# Gallus gallus PTN Pleiotrophin [P32760]

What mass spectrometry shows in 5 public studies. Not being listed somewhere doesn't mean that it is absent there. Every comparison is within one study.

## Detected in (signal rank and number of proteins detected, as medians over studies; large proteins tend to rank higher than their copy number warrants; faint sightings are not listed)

- egg vitelline membrane | rank 20 of 120 (1 study)
- eggshell | rank 49 of 95 (1 study)
- brain | rank 2100 of 6300 (1 study)
- midbrain | rank 2400 of 5800 (1 study)

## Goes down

- 28 days storage at 4°C vs freshly laid — vitelline membrane of eggs from laying hens — 7.8x (n=4)
- 28 days storage at 20°C vs freshly laid — vitelline membrane of eggs from laying hens — 4.8x (n=4)

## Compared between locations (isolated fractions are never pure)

- migrasomes (collagen) vs cell body — Gallus gallus embryo cells — 3.2x higher (n=3)
- migrasomes (trypsin) vs cell body — Gallus gallus embryo cells — 2.7x higher (n=2)